Homo sapiens VEGFB, Vascular endothelial growth factor B

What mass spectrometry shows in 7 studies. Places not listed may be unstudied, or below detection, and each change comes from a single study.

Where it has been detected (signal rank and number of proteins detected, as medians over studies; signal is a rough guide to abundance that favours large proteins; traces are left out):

- lens capsule; rank 140 of 680 (2 studies, 120 to 150)
- thoracic aorta; rank 1900 of 6800 (1 study)
- anterior lens capsule; rank 1900 of 5500 (1 study)

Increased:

- serum-free conditioned medium of human HTB94 chondrosarcoma cells; ADAM15 siRNA knockdown vs non-targeting control siRNA: 1.7× (n=3)

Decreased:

- adrenal gland tissue from children; adrenocortical tumour vs normal adrenal tissue: 1.7× (n=32)
- in vitro differentiated human SGBS adipocytes; 10 µM TBBPA vs DMSO (8 days): quantified only in DMSO 8 days (n=4)
- in vitro differentiated human SGBS adipocytes; 10 µM TCBPA vs DMSO (8 days): quantified only in DMSO 8 days (n=4)